Vitis vinifera CYN, Cyanate hydratase

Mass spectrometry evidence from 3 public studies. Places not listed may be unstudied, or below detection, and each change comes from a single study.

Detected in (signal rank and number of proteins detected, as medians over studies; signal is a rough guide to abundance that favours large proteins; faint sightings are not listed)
leaf petiole | #180 of 3900 (1 study)
leaf petiole (Vitis vinifera with Grapevine red blotch virus) | #220 of 4000 (1 study)
leaf | #400 of 2900 (1 study)
leaf (Vitis vinifera with Grapevine red blotch virus) | #450 of 3000 (1 study)
berry mesocarp | #310 of 1400 (1 study)
berry skin (Vitis vinifera with Vitis berlandieri with Vitis riparia) | #340 of 1000 (1 study)
young leaf (Vitis vinifera with Grapevine red blotch virus) | #640 of 2400 (1 study)
berry skin (Vitis vinifera with Vitis labrusca) | #390 of 820 (1 study)
young leaf | #740 of 2400 (1 study)
berry skin | #560 of 1000 (1 study)

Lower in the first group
berry mesocarp of Niagara Rosada grapevine | post-veraison vs pre-veraison | 1.6× (n=3)